Homo sapiens TLR9 Toll-like receptor 9 [Q9NR96]

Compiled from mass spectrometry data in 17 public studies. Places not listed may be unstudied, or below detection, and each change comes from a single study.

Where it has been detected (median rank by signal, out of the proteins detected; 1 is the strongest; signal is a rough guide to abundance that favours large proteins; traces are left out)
- NT2-D1 cells | no. 320 of 4800 (1 study)
- cultured cancer cells | no. 1600 of 8300 (1 study)
- heart left ventricle | no. 1700 of 5500 (1 study)
- peripheral blood leukemia cells | no. 1800 of 5600 (1 study)
- fibroblasts (Homo sapiens with Murine respirovirus) | no. 2300 of 7300 (1 study)
- fibroblasts | no. 3100 of 7000 (2 studies, 2300 to 4000)
- HFFF-TERT fibroblasts (Homo sapiens with human cytomegalovirus) | no. 3300 of 5800 (1 study)
- Ramos cells | no. 3800 of 6800 (1 study)
- HFFF-TERT fibroblasts (Homo sapiens with Human betaherpesvirus 5) | no. 4500 of 7800 (1 study)
- JeKo-1 cells | no. 3800 of 5500 (1 study)
- lymphoma cell lines | no. 6200 of 9100 (1 study)

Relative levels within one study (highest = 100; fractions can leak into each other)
- thyroid cancer cells 100, biliary tract cancer cell lines 76, kidney cancer cell lines 76, haematopoietic and lymphoid cancer cell lines 74, down to bone cancer cell lines 37
- SEM cells cell surface 100, BEL-1 cells cell surface 89, KOPN-8 cells cell surface 24, EBV B lymphoblastoid cells cell surface 12

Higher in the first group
- osteogenic induction for 14 days vs growth medium (day 0), mock control cells — human ASC/TERT1 adipose-derived mesenchymal stem cells carrying an empty vector — 2.7x (n=3)
- ATP5F1B knockout vs wild type — human HEK293 cells — 1.6x (n=3)
- DOT1L inhibitor plus EZH2 inhibitor vs DMSO — human OCI-Ly18 diffuse large B cell lymphoma cells — 1.9x (n=4)

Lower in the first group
- EBV infection (7 days) vs uninfected — primary B cells isolated from human peripheral blood and cultured — 1.5x (n=3)
- EBV infection (14 days) vs uninfected — primary B cells isolated from human peripheral blood and cultured — 1.8x (n=3)
- EBV infection (28 days) vs uninfected — primary B cells isolated from human peripheral blood and cultured — 1.9x (n=3)
- MG132 (from 2 h after infection) vs no MG132, in vaccinia virus infection at 12 h — human HFFF-TERT fibroblasts — 1.3x (n=3)
- CTL019 CAR-T cells (3 days) vs no CAR-T cells, non-targeting control — human JeKo-1 mantle cell lymphoma cells with CRISPR activation — 2.4x (n=3)
- DOT1L inhibitor plus EZH2 inhibitor vs DMSO — human SU-DHL-6 diffuse large B cell lymphoma cells — 1.5x (n=4)